## Os01g0937100 (Os01g0937100 protein) in Oryza sativa

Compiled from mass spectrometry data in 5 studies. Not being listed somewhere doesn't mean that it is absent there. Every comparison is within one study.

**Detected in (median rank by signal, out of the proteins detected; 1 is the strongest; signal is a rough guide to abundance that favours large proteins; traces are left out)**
- cultured cells [no. 120 of 1900 (1 study)]
- seed [no. 530 of 6000 (1 study)]
- leaf [no. 1600 of 7500 (3 studies, 760 to 3800)]
- shoot (Oryza sativa with Rhizoctonia solani) [no. 2100 of 4300 (1 study)]
- shoot [no. 2100 of 4300 (1 study)]

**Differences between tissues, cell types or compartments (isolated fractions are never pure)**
- seed vs leaf, in Oryza sativa: 1.9x higher (n=3)